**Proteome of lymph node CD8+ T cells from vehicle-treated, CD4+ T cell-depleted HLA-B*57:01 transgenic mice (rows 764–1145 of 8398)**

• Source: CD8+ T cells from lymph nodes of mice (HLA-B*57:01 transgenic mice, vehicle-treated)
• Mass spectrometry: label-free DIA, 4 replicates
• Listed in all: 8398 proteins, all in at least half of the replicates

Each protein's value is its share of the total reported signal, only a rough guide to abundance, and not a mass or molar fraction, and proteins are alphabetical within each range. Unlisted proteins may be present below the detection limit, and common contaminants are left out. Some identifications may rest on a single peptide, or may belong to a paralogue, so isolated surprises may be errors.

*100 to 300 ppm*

• Acyp1
• Add3
• Adsl
• Adss2
• Apbb1ip
• Bak1
• Bax
• Bclaf1
• Bdh1
• Blvra
• Bub3
• Ccar2
• Cd47
• Clpp
• Cndp2
• Crlf3
• Ctsa
• Cyfip2
• Dbnl
• Ddx3y
• Dlat
• Dock10
• Eif2s2
• Eif3d
• Eif3l
• Eif5
• Fasn
• Fkbp3
• Fkbp4
• Frg1
• Galk2
• Gars1
• Gimap9
• Gpx1
• H1-1
• Hcls1
• Hdac1
• Hnrnph2
• Hsd17b11
• Idh2
• Impa1
• Khdrbs1
• Krt18
• Kti12
• Lgals9
• Limd2
• Matr3
• Mcm6
• Mcpt4
• Mtap
• Mtarc2
• Mtco1
• Mtdh
• Ndufb7
• Ndufv1
• Nipsnap3b
• Nsun2
• Ola1
• Pcna
• Pfdn2
• Pml
• Ppa2
• Ppid
• Ppp3ca
• Preb
• Psmc2
• Psmd2
• Psmd3
• Psmd5
• Pspc1
• Ptpn1
• Pym1
• Rab6a
• Rab8b
• Rasal3
• Rbm17
• Rps17
• Rps6ka3
• Rtn3
• S100a4
• Sdhd
• Sephs1
• Septin6
• Sh3gl1
• Spr
• Srrm2
• Srrt
• Sting1
• Strn
• Tfam
• Tmx4
• Top1
• Tpm4
• Tpr
• Tpt1
• Ube2m
• Uggt1
• Vrk1
• Ybx1
• Zc3hav1
• Znf706

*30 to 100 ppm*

• Aak1
• Aars1
• Abcf1
• Ablim1
• Acaa1a
• Acad9
• Acadvl
• Adgre5
• Adi1
• Ado
• Adpgk
• Adprh
• Ahcyl2
• Aifm1
• Ak3
• Akr1a1
• Alg5
• Ankrd44
• Anxa2
• Anxa7
• Ap2a2
• Apmap
• Apool
• Aprt
• Arcn1
• Arhgap15
• Arid1a
• Arid1b
• Armc10
• Arrb2
• Ass1
• B4galnt1
• Bcat2
• Bpifa2
• Brix1
• Cad
• Cast
• Cat
• Cbfb
• Ccar1
• Cd247
• Cd3g
• Cd74
• Cdc37
• Cds2
• Cggbp1
• Chchd3
• Clta
• Cma1
• Cnp
• Colgalt1
• Copa
• Copg1
• Copz1
• Coro1c
• Cox7a2
• Cpox
• Crkl
• Cse1l
• Csnk2a1
• Ctsb
• Ctss
• Ctsz
• Dapl1
• Ddb1
• Ddt
• Ddx18
• Ddx19a
• Ddx39a
• Ddx46
• Dffa
• Dgka
• Diaph1
• Dnajb1
• Dpm1
• Ebna1bp2
• Edf1
• Eif3h
• Eif4e
• Eif5b
• Eloc
• Emd
• Eml4
• Epsti1
• Ermp1
• Etf1
• Etfdh
• Exoc2
• Exoc5
• Exosc6
• Exosc8
• Fabp5
• Farsa
• Farsb
• Ftl1
• Fxyd5
• G3bp1
• G6pdx
• Galk1
• Gbp6
• Gls
• Gltp
• Glyr1
• Gnb1
• Gnpda1
• Gpx4
• Grap2
• Grk2
• Gspt1
• H2-Aa
• Hdlbp
• Hmgn5
• Hnrnpdl
• Hnrnph1
• Hnrnpll
• Hsph1
• Igtp
• Ikbkb
• Ilf2
• Imp4
• Impdh2
• Inpp1
• Inpp5d
• Itgb7
• Itpa
• Itpr3
• Kri1
• Lat
• Letm1
• Lnpep
• Lonp1
• Lpcat3
• Lrpprc
• Lrrc47
• Lsm2
• Lypla1
• Lypla2
• M6pr
• Mapk3
• Mark3
• Mcm2
• Mcm3
• Mcm4
• Mdp1
• Mien1
• Mogs
• Msh6
• Mtrex
• Naa15
• Naca
• Napa
• Ncbp2
• Ncor2
• Ndufa2
• Ndufa7
• Ndufa9
• Ndufb6
• Ndufb8
• Ndufs5
• Nfkb1
• Nipsnap1
• Nob1
• Nrm
• Nudc
• Nup98
• Nutf2
• Nxt1
• Ostc
• Ostf1
• Otub1
• Oxsr1
• Pacs1
• Pak1ip1
• Pbdc1
• Pcbd2
• Pcbp2
• Pccb
• Pdcd5
• Pdcd6
• Pds5a
• Pdxk
• Pfas
• Pls3
• Pnkp
• Pnn
• Pnp
• Polb
• Polr2a
• Ppif
• Ppil1
• Ppp1cb
• Ppp1r12a
• Ppp6c
• Pqbp1
• Prep
• Prkaa1
• Prpf3
• Prpf6
• Psmc6
• Psmd12
• Psmd6
• Ptpn18
• Q6PIU9 – Uncharacterized protein FLJ45252 homolog
• Q8WUR0 – Protein C19orf12 homolog
• Qars1
• Qdpr
• Rab18
• Rab4b
• Rabggta
• Ranbp2
• Rangap1
• Rars1
• Rassf2
• Raver1
• Rbm10
• Rigi
• Rnf114
• Rnf213
• Rpa2
• Rpl23a
• Rpl26
• Rpn2
• Rras2
• Rtcb
• S100a10
• Sash3
• Scaf8
• Sec22b
• Selenot
• Sfxn1
• Sh3bgrl
• Skic8
• Slc25a20
• Slc44a2
• Slfn1
• Smarca4
• Smchd1
• Snw1
• Snx3
• Sod2
• Srp9
• Srpk1
• Srsf10
• Ssbp1
• Ssr4
• Stag2
• Stim1
• Stk10
• Stk17b
• Stk24
• Stk26
• Stmn1
• Stt3a
• Stt3b
• Suclg2
• Sympk
• Tap2
• Tecr
• Tes
• Thrap3
• Tmco1
• Tmed5
• Tmem11
• Tnfaip8l2
• Tnpo1
• Tor1aip1
• Tpp2
• Traf5
• Trap1
• Tubgcp3
• Txndc12
• Usp7
• Wars1
• Wdr5
• Wdr59
• Xrcc5
• Xrcc6
• Zap70
• Zbp1
• Zfp646
• Zyg11b